# PDHX, Dihydrolipoamide acetyltransferase component of pyruvate dehydrogenase complex, Equus caballus

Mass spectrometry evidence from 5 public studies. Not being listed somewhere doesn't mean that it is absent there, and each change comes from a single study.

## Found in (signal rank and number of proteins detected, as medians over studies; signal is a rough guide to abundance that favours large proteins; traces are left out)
- right ventricle — no. 140 of 4600 (1 study)
- right atrium — no. 210 of 3900 (2 studies, 170 to 250)
- left ventricle — no. 240 of 3600 (2 studies, 150 to 320)
- left atrium — no. 260 of 3100 (3 studies, 140 to 330)
- endometrium — no. 1400 of 2000 (1 study)
- common digital extensor tendon — no. 2600 of 3800 (1 study)
- superficial digital flexor tendon — no. 3000 of 4600 (1 study)